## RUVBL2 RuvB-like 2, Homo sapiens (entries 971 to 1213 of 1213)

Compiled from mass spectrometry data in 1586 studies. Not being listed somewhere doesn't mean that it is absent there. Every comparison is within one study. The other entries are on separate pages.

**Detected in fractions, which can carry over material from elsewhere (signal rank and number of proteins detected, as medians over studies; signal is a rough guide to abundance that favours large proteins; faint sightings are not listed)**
  U937 cells, culture medium; #280 of 2100 (1 study)
  HCT116 cells, nucleus; #340 of 3100 (4 studies, 220 to 490)
  foreskin fibroblasts, nucleus; #400 of 4500 (1 study)
  MDA-MB-231 cells, cytosol; #390 of 4200 (1 study)
  MHCC97L cells, extracellular vesicles; #230 of 1500 (1 study)
  breast fibroblasts, extracellular vesicles; #210 of 1100 (1 study)
  16HBE14o- cells, microvesicles; #380 of 3800 (1 study)
  MT-2 cells, culture medium (Homo sapiens with human T-lymphotropic virus 1); #180 of 830 (1 study)
  H1975 cells, culture medium; #220 of 1200 (1 study)
  HCT116 cells, cytoplasm; #350 of 3000 (2 studies, 240 to 470)
  HEK293T cells, polyG inclusions; #150 of 520 (1 study)
  KG-1a cells, SMA-resistant membranes; #340 of 2700 (1 study)
  brain microvascular endothelial cells, extracellular vesicles (Homo sapiens with Escherichia coli); #230 of 1200 (1 study)
  keratinocytes, integrin adhesion complexes; #250 of 1500 (1 study)
  H1703 cells, culture medium; #220 of 1100 (1 study)
  MDA-MB-231 cells, membranes; #450 of 4300 (1 study)
  U2OS cells, chromatin; #410 of 3600 (2 studies, 400 to 420)
  NCI-H358 tumoroids, extracellular matrix extract; #340 of 2500 (1 study)
  MCF7 cells, nucleus; #220 of 980 (1 study)
  MIA PaCa-2 cells, soluble fraction; #310 of 2000 (1 study)
  MIA PaCa-2 cells, culture medium; #350 of 2600 (2 studies, 230 to 480)
  PC-3 cells, extracellular vesicles; #420 of 3600 (1 study)
  HCT116 cells, membranes; #400 of 3100 (2 studies, 380 to 420)
  IMR-90 cells, soluble fraction; #600 of 7100 (1 study)
  HEK293F cells, sucrose cushion pellet; #320 of 2000 (1 study)
  MIHA cells, extracellular vesicles; #300 of 1800 (1 study)
  fibroblasts, culture medium; #300 of 1700 (1 study)
  kidney organoids, extracellular matrix; #430 of 3500 (1 study)
  engineered vascular tissue, soluble extract; #660 of 8100 (1 study)
  MEG-01 cells, secretome; #360 of 2300 (1 study)
  LS1034 cells, culture medium; #560 of 5700 (1 study)
  NGP cells, plasma membrane; #560 of 5500 (1 study)
  RPE1 cells, chromatin; #520 of 4600 (1 study)
  rhabdomyosarcoma cells, membranes; #520 of 4500 (1 study)
  iPSC-derived astrocytes, culture medium; #440 of 3100 (1 study)
  red blood cells, membranes; #260 of 1100 (1 study)
  HEK293 cells, nucleus; #280 of 1200 (1 study)
  Caco-2 cells, extracellular vesicles; #330 of 1700 (1 study)
  primary NK cells, extracellular vesicles; #340 of 1700 (1 study)
  ASC52telo cells, extracellular vesicles; #510 of 3700 (1 study)
  HT-29 cells, culture medium; #390 of 2200 (1 study)
  KM12L4a cells, culture medium; #440 of 2700 (1 study)
  fibroblasts, nucleus; #680 of 6600 (1 study)
  HCT116 cells, culture medium; #410 of 2400 (2 studies, 400 to 420)
  AC16 cells, extracellular vesicles; #380 of 2000 (1 study)
  fibroblasts, nucleus (Homo sapiens with Murine respirovirus); #700 of 6600 (1 study)
  blood plasma, extracellular vesicles; #260 of 930 (1 study)
  iPSC-derived cardiac fibroblast matrix, decellularized extracellular matrix; #650 of 5700 (1 study)
  A549 cells, nucleus; #340 of 1500 (1 study)
  virions (Human betaherpesvirus 5 with Homo sapiens); #420 of 2300 (2 studies, 290 to 550)
  SW1573 cells, culture medium; #280 of 970 (1 study)
  HEK293F cells, microsomes; #540 of 3500 (1 study)
  Huh7 cells, culture medium; #350 of 1400 (1 study)
  COLO 205 cells, culture medium; #440 of 2200 (1 study)
  BxPC-3 cells, extracellular vesicles (Homo sapiens with Rattus norvegicus); #290 of 960 (1 study)
  SUIT-2 cells, culture medium; #400 of 1900 (1 study)
  A549 cells, early endosomes (Homo sapiens with Influenza A virus); #810 of 7400 (1 study)
  pancreatic ductal adenocarcinoma cells, secretome; #520 of 3100 (1 study)
  A549 cells, late endosomes (Homo sapiens with Influenza A virus); #810 of 7200 (1 study)
  breast cancer bone metastatic cells, Dact1 condensates; #320 of 1100 (1 study)
  cerebral cortex, microvessels; #760 of 6100 (1 study)
  SW480 cells, culture medium; #590 of 3700 (2 studies, 360 to 820)
  NCI-H2081 cells, culture medium; #370 of 1400 (1 study)
  K562 cells, lysosomal insoluble fraction; #580 of 3600 (1 study)
  umbilical vein endothelial cells, mitochondria (Homo sapiens with Acinetobacter baumannii); #490 of 2600 (1 study)
  HNSCC cell lines, culture medium; #530 of 3000 (1 study)
  16HBE14o- cells, microvesicles (Homo sapiens with Mycobacteroides abscessus); #660 of 4500 (1 study)
  PANC-1 cells, extracellular vesicles; #490 of 2500 (1 study)
  brain microvascular endothelial cells, culture medium; #400 of 1700 (1 study)
  BV-173 cells, cell surface; #500 of 2500 (1 study)
  SiHa cells, cytoplasm; #460 of 2200 (1 study)
  BxPC-3 cells, culture medium; #510 of 2600 (1 study)
  HBEC34-KT cells, culture medium; #370 of 1400 (1 study)
  bronchoalveolar lavage fluid, depleted of abundant proteins; #420 of 1700 (1 study)
  glioblastoma cells, culture medium; #500 of 2300 (1 study)
  HD-MB03 cells, nucleus; #490 of 2200 (1 study)
  LoVo cells, culture medium; #490 of 2100 (1 study)
  HL-60 cells, SMA-resistant membranes; #400 of 1400 (1 study)
  neuroblastoma xenograft, plasma membrane; #700 of 4300 (1 study)
  U2OS cells, mitochondria-enriched membranes; #670 of 3900 (1 study)
  SH-SY5Y cells, mitochondria; #590 of 3000 (1 study)
  HUVEC, extracellular matrix deposit; #450 of 1700 (1 study)
  mesenchymal stromal cells, extracellular vesicles; #520 of 2200 (1 study)
  NB-EBC1 cells, plasma membrane; #790 of 5000 (1 study)
  HUVEC, culture medium; #620 of 3100 (1 study)
  umbilical vein endothelial cells, mitochondria; #600 of 2900 (1 study)
  pancreatic stellate cells, culture medium; #520 of 2100 (1 study)
  trophectoderm stem cells, extracellular vesicles; #540 of 2300 (1 study)
  Caco-2 cells, culture medium; #530 of 2200 (1 study)
  iPSC-derived astrocytes, extracellular vesicles; #700 of 3600 (1 study)
  BEL-1 cells, cell surface; #560 of 2300 (1 study)
  breast adipose tissue, extracellular vesicles; #560 of 2300 (1 study)
  L363 cells, cell surface; #640 of 3000 (1 study)
  RPMI 8226 cells, cell surface; #640 of 2900 (2 studies, 570 to 710)
  T128 cells, cell surface; #630 of 2800 (1 study)
  MDA-MB-231 cells, culture medium; #640 of 2800 (2 studies, 450 to 840)
  HCT116 cells, mitochondria; #630 of 2700 (1 study)
  MOLM-13 cells, mitochondria; #560 of 2100 (1 study)
  fibroblasts, organelles; #990 of 6700 (1 study)
  KOPN-8 cells, cell surface; #570 of 2100 (1 study)
  cerebral cortex, synaptoneurosomes; #900 of 5400 (1 study)
  bronchial epithelial cells, mucus; #780 of 4000 (1 study)
  C91/PL cells, virions (Homo sapiens with Human T-lymphotropic virus 1); #560 of 2100 (1 study)
  SH-SY5Y cells, plasma membrane; #840 of 4600 (1 study)
  SEM cells, cell surface; #610 of 2400 (1 study)
  NLF cells, plasma membrane; #830 of 4300 (1 study)
  myeloma plasma cells, cell surface; #570 of 2000 (1 study)
  RKO cells, culture medium; #600 of 2200 (1 study)
  H1299 cells, nuclear inclusions; #740 of 3300 (1 study)
  REH cells, cell surface; #620 of 2300 (1 study)
  fibroblasts, organelles (Homo sapiens with Murine respirovirus); #1100 of 6700 (1 study)
  fetal cortex cerebroids, insoluble extracellular matrix fraction; #650 of 2500 (1 study)
  foreskin fibroblasts, cytoplasm; #990 of 5900 (1 study)
  NBL-S cells, plasma membrane; #910 of 4800 (1 study)
  IMR-5 cells, plasma membrane; #890 of 4500 (1 study)
  spinal cord, synaptoneurosomes; #1000 of 5500 (1 study)
  AMO-1 cells, cell surface; #690 of 2600 (3 studies, 270 to 910)
  K562 cells, lysosomes; #830 of 3700 (1 study)
  iPSC-derived astrocytes, extracellular vesicles (Homo sapiens with JC polyomavirus); #820 of 3600 (1 study)
  RS4;11 cells, cell surface; #720 of 2600 (1 study)
  HEK293 cells, exported nanoparticle-condensate complexes; #720 of 2500 (1 study)
  HEK293 cells, mitochondria; #1200 of 6900 (3 studies, 1200 to 1600)
  U2OS cells, microtubule-enriched residue; #820 of 2800 (1 study)
  fibroblasts, mitochondria-enriched membranes; #850 of 3100 (1 study)
  pancreatic cancer cell lines, nucleus; #830 of 2800 (1 study)
  SK-N-BE(2)-C cells, plasma membrane; #1100 of 4900 (1 study)
  nasal epithelial cells, mucus; #1000 of 4000 (1 study)
  glioblastoma cells, mitochondria-associated membranes; #1400 of 7500 (1 study)
  iPSC-derived motor neurons, synaptosomes; #950 of 3300 (1 study)
  retina, RIPA buffer extract; #1200 of 4600 (1 study)
  angular gyrus, Sarkosyl-soluble fraction; #1200 of 4000 (1 study)
  SK-N-AS cells, plasma membrane; #1300 of 4400 (1 study)
  angular gyrus, sarkosyl-insoluble fraction; #2200 of 7500 (1 study)

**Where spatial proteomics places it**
  cytoplasm; MRC-5 cells, fibroblasts
  dense cytosol; MRC-5 cells, fibroblasts
  nucleus; U2OS cells, THP-1 cells, HCT116 cells

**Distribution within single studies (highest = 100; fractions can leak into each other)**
  liver sinusoidal endothelial cells 100, Kupffer cells 99, hepatic stellate cells 80, hepatocytes 33
  SIG-M5 cells 100, MV4-11 cells 93, HEL92.1.7 cells 93, U-937 cells 81, down to SKM-1 cells 46
  A375 cells 100, G-361 cells 70, RPMI-7951 cells 66, SH-4 cells 53, down to SK-MEL-1 cells 42
  fractions of trophectoderm stem cells: whole 100, extracellular vesicles 78, nanovesicles 22
  HCT116 cells 100, HEK293T cells 84, U2OS cells 58, RPE1 cells 57
  SW1990 cells 100, MIA PaCa-2 cells 91, HPAC cells 64, PANC-1 cells 47, down to AsPC-1 cells 34
  GIN28 cells membranes 100, astrocytes membranes 82, GIN8 cells membranes 51, GIN31 cells membranes 46
  PANC-1 and stellate cell co-culture 100, PANC-1 cells 96, pancreatic stellate cells 4
  PANC-1 cells 100, PANC-1 and stellate cell co-culture 86, pancreatic stellate cells 21
  NIH:OVCAR-3 cells 100, A2780 cells 81, OVSAHO cells 78, ES-2 cells 77, down to CaOV3 cells 45
  BT-549 cells 100, MCF10A cells 88, MDA-MB-231 cells 50
  fractions of HEK293T cells: whole 100, microsomes 94, SEC61b-positive ER membrane vesicles 54
  fractions of MDA-MB-231 cells: small extracellular vesicles 100, blebbisomes 59, large extracellular vesicles 53, motile vesicles 33

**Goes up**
  PeS-9 (4 µM, 48 h) vs DMSO vehicle — human 22Rv1 prostate cancer cells — 1.8x (n=3)
  50 µM morphine (24 h) vs untreated — extracellular vesicles released by primary human brain microvascular endothelial cells grown in culture — 2.7x (n=3)
  RS-35d (20 µM, 24 h) vs DMSO vehicle — human BxPC-3 pancreatic ductal adenocarcinoma cells — 1.5x (n=3)
  30 days of differentiation vs undifferentiated stem cells — human neocortex-derived neuroepithelial stem cell cultures — 2.2x (n=3)
  60 days of differentiation vs undifferentiated stem cells — human neocortex-derived neuroepithelial stem cell cultures — 2.3x (n=3)
  90 days of differentiation vs undifferentiated stem cells — human neocortex-derived neuroepithelial stem cell cultures — 2x (n=3)
  120 days of differentiation vs undifferentiated stem cells — human neocortex-derived neuroepithelial stem cell cultures — 2x (n=2)
  5 µM FRB44 vs untreated — patient-derived GNS166 glioma stem cells cultured as adherent neural stem cell cultures — 1.6x (n=4)
  5 µM FRB56 vs untreated — patient-derived GNS166 glioma stem cells cultured as adherent neural stem cell cultures — 1.7x (n=4)
  GTPBP8 knockout vs wild type — mitochondria isolated from human HEK293 cells — 1.7x (n=3)
  MG132 vs DMSO in cysteine-free medium — human HEK293T cells — 2.4x (n=4)
  HNF4A DNA-binding domain deletion vs wild type, at day 9 — hepatic progenitor cells (day 9 of differentiation) derived from human embryonic stem cells — 1.6x (n=4)
  HNF4A DNA-binding domain deletion vs wild type, at day 16 — immature hepatocytes (day 16 of differentiation) derived from human embryonic stem cells — 1.7x (n=4)
  iPSC 201B7 vs parental dermal fibroblasts — human induced pluripotent stem cells 201B7 vs human dermal fibroblasts HDF1388 in culture — 1.7x (n=3)
  aneurysm tissue without thrombus vs control aorta — infrarenal abdominal aorta tissue from human adults — 1.7x (n=5)
  chronic BRAF-inhibitor resistant vs parental, both DMSO-treated — human K029A melanoma cells — 1.6x (n=3)
  imatinib-resistant ImR vs parental K562, both drug-free — human K562 chronic myeloid leukemia cells and their imatinib-resistant derivative ImR — 1.8x (n=4)
  hepatocellular carcinoma tumor vs adjacent non-tumor tissue — liver tissue from patients with hepatocellular carcinoma — 2.3x (n=124)
  hepatocellular carcinoma tumor vs matched adjacent non-tumor tissue — liver tissue of hepatocellular carcinoma patients — 1.7x (n=8)
  lymphocyte-rich hepatocellular carcinoma vs adjacent normal tissue — formalin-fixed paraffin-embedded liver tissue from patients with hepatocellular carcinoma — 1.9x (n=13)
  severe alcohol-related hepatitis vs healthy liver — RIPA-soluble protein fraction of human liver tissue — 1.8x (n=11)
  lung adenocarcinoma vs matched adjacent normal lung — surgically resected lung tissue from lung adenocarcinoma patients — 2.8x (n=22)
  100 nM crenolanib vs DMSO control — extracellular vesicles secreted by human MOLM-14 acute myeloid leukemia cells — 1.3x (n=3)
  48 h after enzymatic dissociation vs undissociated monolayer — human induced pluripotent stem cell-derived retinal pigment epithelium monolayers — 1.4x (n=3)
  periprosthetic joint infection vs non-infectious arthroplasty failure — sonicate fluid from arthroplasty components removed at revision surgery from people — 2x (n=24)
  ELX/TEZ/IVA treatment vs baseline before treatment — sputum of people with cystic fibrosis — 1.8x (n=23)
  chronic vs acute stimulation at day 8 — in vitro stimulated primary human T cells — 1.6x (n=3)
  semantic dementia vs non-demented controls — laser-microdissected grey matter of temporal cortex from human post-mortem brain — 1.5x (n=22)

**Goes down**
  osteogenic induction for 14 days vs growth medium (day 0), mock control cells — human ASC/TERT1 adipose-derived mesenchymal stem cells carrying an empty vector — 1.6x (n=3)
  STM METTL3 inhibitor vs DMSO — secreted proteins in conditioned medium of cultured human cells — 1.4x (n=4)
  invasive carcinoma vs FOXJ1-negative epithelium — laser-microdissected epithelial cells from human fallopian tube lesions and high-grade serous carcinoma — 1.5x (n=6)
  CSC-enriched spheroids in serum-free 3D culture vs adherent parental cells in serum-containing medium — human HCT116 colorectal cancer cells — 1.8x (n=3)
  Httex1 72Q vs Httex1 16Q — urea-soluble insoluble fraction of human HEK293 cells transfected with huntingtin exon 1 constructs — 1.6x (n=3)
  LYSET knockout vs wild type — lysosomes purified from human HEK293T cells — 1.5x (n=3)
  day 12 of hepatogenic differentiation vs day 0 undifferentiated — human induced pluripotent stem cells undergoing hepatogenic differentiation — 3x (n=4)
  day 12 of HC3X differentiation vs day 0 undifferentiated — human induced pluripotent stem cells undergoing hepatogenic differentiation — 4.3x (n=4)
  day 20 of HC3X differentiation vs day 0 undifferentiated — human induced pluripotent stem cells undergoing hepatogenic differentiation — 4.7x (n=4)
  poliovirus (3 h) vs mock — polysomes isolated from human Huh7 cells — 5x (n=3)
  induced hepatocytes vs iPSCs, both control — induced hepatocytes differentiated from human iPSCs in culture vs human induced pluripotent stem cells — 2.6x (n=5)
  Ngn2-induced neurons (18 days) vs hiPSCs — human hiPSC-derived Ngn2-induced neurons vs human hiPSCs — 1.5x (n=2)
  day 2 vs day 0 of neuronal differentiation — H9 human embryonic stem cells differentiating into induced neurons by NGN2 induction — 1.4x (n=2)
  day 4 vs day 0 of neuronal differentiation — H9 human embryonic stem cells differentiating into induced neurons by NGN2 induction — 1.4x (n=2)
  day 6 vs day 0 of neuronal differentiation — H9 human embryonic stem cells differentiating into induced neurons by NGN2 induction — 1.5x (n=2)
  day 8 vs day 0 of neuronal differentiation — H9 human embryonic stem cells differentiating into induced neurons by NGN2 induction — 1.5x (n=2); this study has 2 more such comparisons
  day 40 neurons vs undifferentiated iPSCs — human iPSC-derived NGN2-induced glial-free excitatory neurons (igNeurons) differentiated from iPSCs — 1.6x (n=3)
  iPSC-derived endothelial cells (day 21) vs undifferentiated iPSCs — human iPSC-derived endothelial cells vs human induced pluripotent stem cells — 1.8x (n=3)
  day 17 of differentiation vs day 0 — human induced pluripotent stem cells differentiated into keratinocytes in culture — 1.7x (n=5)
  day 7 of differentiation vs day 0 iPSCs — human Ff-I01 iPSCs differentiated into hepatocyte-like cells in 2D culture — 1.4x (n=3)
  day 9 of differentiation vs day 0 iPSCs — human Ff-I01 iPSCs differentiated into hepatocyte-like cells in 2D culture — 1.6x (n=3)
  day 11 of differentiation vs day 0 iPSCs — human Ff-I01 iPSCs differentiated into hepatocyte-like cells in 2D culture — 2.2x (n=3)
  day 13 of differentiation vs day 0 iPSCs — human Ff-I01 iPSCs differentiated into hepatocyte-like cells in 2D culture — 3x (n=3); this study has 2 more such comparisons
  basal-out suspension culture vs Matrigel culture, both in differentiation medium for 6 days — human jejunal enteroids derived from adult stem cells — 1.6x (n=4)
  apical-out suspension culture vs Matrigel culture, both in differentiation medium for 6 days — human jejunal enteroids derived from adult stem cells — 1.8x (n=4)
  day 15 of differentiation vs day 0, wild type — human LUHMES cells differentiated towards neurons in culture — 1.5x (n=3)
  M1 macrophages vs monocytes — monocyte-derived myeloid cells from healthy human blood donors vs monocytes from healthy human blood donors — 2.5x (n=3)
  M2 macrophages vs monocytes — monocyte-derived myeloid cells from healthy human blood donors vs monocytes from healthy human blood donors — 2.3x (n=3)
  TGF-β1 (10 days) vs untreated — human MCF10A cells — 1.4x (n=2)
  MDA-MB-231 triple-negative breast cancer cells vs non-tumorigenic MCF-10A cells — human MDA-MB-231 breast cancer cells vs human MCF-10A breast epithelial cells — 1.8x (n=9)
  PC3 prostate cancer cells vs benign RWPE-1 cells, both in MEM — human PC3 prostate cancer cells vs human RWPE-1 benign prostate epithelial cells — 2x (n=3)
  differentiated vs undifferentiated, wild type — human SH-SY5Y neuroblastoma cells — 1.6x (n=3)
  MZ1-resistant vs parental — human SUM159 breast cancer cells — 1.6x (n=4)
  PMA-differentiated M0 macrophages vs undifferentiated THP-1 monocytes — PMA-differentiated human THP-1 macrophages vs human THP-1 cells — 1.6x (n=3)

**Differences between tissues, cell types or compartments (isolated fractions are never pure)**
  immune-enriched vs tumor-enriched cellular neighborhood — archival FFPE triple-negative breast cancer tissue, laser-microdissected cellular neighborhoods — 1.8x lower (n=4)
  cancer-associated fibroblasts vs cancer cell lines — Homo sapiens — 2x lower (n=3)
  nucleus vs cytosol, resting cells — Homo sapiens CD4+ T cells — 1.8x higher (n=3)
  isolated cerebral vessels vs bulk cortical tissue — cortical brain tissue of healthy adult humans — 11x higher (n=4)
  nucleus vs cytoplasm in mock-infected cells — Homo sapiens cultured cells — 2.3x higher (n=4)
  supermeres vs extracellular vesicle pellet, 2D culture — conditioned medium of human DiFi colorectal cancer cells — quantified only in EV pellet 2D (n=3)
  supermeres vs extracellular vesicle pellet, 3D culture — conditioned medium of human DiFi colorectal cancer cells — quantified only in EV pellet 3D (n=3)
  heavy EVs vs small EVs — conditioned medium of human DiFi colorectal cancer cells grown in a 3D hollow-fiber bioreactor — quantified only in Small EVs (n=4)
  non-vesicular fraction vs small EVs — conditioned medium of human DiFi colorectal cancer cells grown in a 3D hollow-fiber bioreactor — quantified only in Small EVs (n=4)
  embryonic stem cells vs foreskin fibroblasts — Homo sapiens — 1.6x higher (n=3)
  FOXJ1-positive vs FOXJ1-negative epithelium — laser-microdissected epithelial cells from human fallopian tube lesions and high-grade serous carcinoma — 2x higher (n=25)
  nuclear vs cytoplasmic fraction, mock-infected — Homo sapiens foreskin fibroblasts — 3.7x higher (n=3)
  HBMEC/ciB vs hCMEC/D3 plasma membrane — Homo sapiens plasma membrane — 1.9x higher (n=3)
  hepatic stellate cells vs hepatocytes — Homo sapiens — 2.6x higher (n=3)
  Huh-7 Lunet hepatoma cells vs HEK293 cells — Homo sapiens — 1.6x lower (n=4)
  hiPS cells vs HEK293 cells, both carrying inducible KRAB-dCas9 — Homo sapiens — 1.6x lower (n=3)
  KURAMOCHI vs NIHOVCAR3 cells — Homo sapiens — 1.6x lower (n=6)
  liver sinusoidal endothelial cells vs hepatocytes — Homo sapiens — 3.1x higher (n=3)
  MoVes vs small EVs — extracellular vesicles from human MDA-MB-231 breast cancer cells — 3x lower (n=3)
  nucleus vs whole cell input — human neural stem cells — 1.5x higher (n=4)
  nucleus vs cytosol — human neural stem cells — 1.5x higher (n=4)
  stroma vs tumor epithelium — Homo sapiens — 1.8x lower (n=15)
  PC3 vs 22RV1 cells, both vehicle controls in full medium — Homo sapiens — 2.1x higher (n=2)
  subacromial bursa vs supraspinatus tendon — Homo sapiens — 1.4x higher (n=7)
  small membrane-bound remnants vs cell lysate — human SW480 colorectal cancer cells — 1.9x higher (n=3)
  small extracellular vesicles vs cell lysate — human SW620 colorectal cancer cells — 3.3x lower (n=3)
  large extracellular vesicles vs cell lysate — human SW620 colorectal cancer cells — 1.6x lower (n=3)
  extruded nanovesicles vs whole cell lysate — Homo sapiens trophectoderm stem cells — 5.5x lower (n=5)
  whole adipose tissue vs stromal vascular fraction — Homo sapiens — 1.5x lower (n=7)

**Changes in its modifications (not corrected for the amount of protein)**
  Y172 phosphotyrosine (Q9Y230): BTK L528W vs wild-type BTK, both DMSO-treated — human TMD8 lymphoma cells expressing BTK — 1.4x lower (n=2)
  Y172 phosphotyrosine (Q9Y230): pirtobrutinib vs DMSO in wild-type BTK cells — human TMD8 lymphoma cells expressing BTK — 1.7x lower (n=2)
  Y172 phosphotyrosine (Q9Y230): pirtobrutinib vs DMSO in BTK L528W cells — human TMD8 lymphoma cells expressing BTK — 1.4x lower (n=3)